== eef1a1, Elongation factor 1-alpha in Xenopus tropicalis ==

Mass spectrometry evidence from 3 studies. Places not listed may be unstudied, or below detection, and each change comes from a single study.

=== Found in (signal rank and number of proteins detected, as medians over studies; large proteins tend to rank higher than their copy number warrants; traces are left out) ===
• toe tip | rank 44 of 2300 (1 study)
• back skin | rank 50 of 2100 (1 study)
• toe tip with claw | rank 58 of 2100 (1 study)
• embryo | rank 320 of 1900 (1 study)

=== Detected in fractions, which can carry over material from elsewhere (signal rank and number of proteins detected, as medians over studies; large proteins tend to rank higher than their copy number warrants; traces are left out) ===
• skin, stratum corneum | rank 28 of 1200 (1 study)